# Probable 2-hydroxyacid dehydrogenase (PA1296), Pseudomonas aeruginosa [Q9I448]

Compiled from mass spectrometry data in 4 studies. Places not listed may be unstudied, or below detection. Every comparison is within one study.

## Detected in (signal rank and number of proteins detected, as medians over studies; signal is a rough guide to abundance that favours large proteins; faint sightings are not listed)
cultured cells: rank 2600 of 3900 (2 studies, 2500 to 2600)

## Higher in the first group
carbenicillin (4 h) vs untreated 4 h control [Pseudomonas aeruginosa clinical isolate LESB58 grown in cation-adjusted Mueller-Hinton broth]: 1.8-fold (n=4)
oxaborole-resistant mutant 7 vs wild type [Pseudomonas aeruginosa cultured in LB medium to early stationary phase]: 1.9-fold (n=4)
oxaborole-resistant mutant 11 vs wild type [Pseudomonas aeruginosa cultured in LB medium to early stationary phase]: 1.9-fold (n=4)